## Sus scrofa Tetratricopeptide repeat domain 4 (TTC4)

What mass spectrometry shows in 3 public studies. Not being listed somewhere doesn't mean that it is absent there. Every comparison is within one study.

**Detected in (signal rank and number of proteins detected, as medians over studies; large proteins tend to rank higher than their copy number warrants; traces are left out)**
- longissimus dorsi muscle: rank 2900 of 5100 (1 study)
- pancreatic ductal organoids: rank 4200 of 8300 (1 study)
- pancreas: rank 4000 of 6000 (1 study)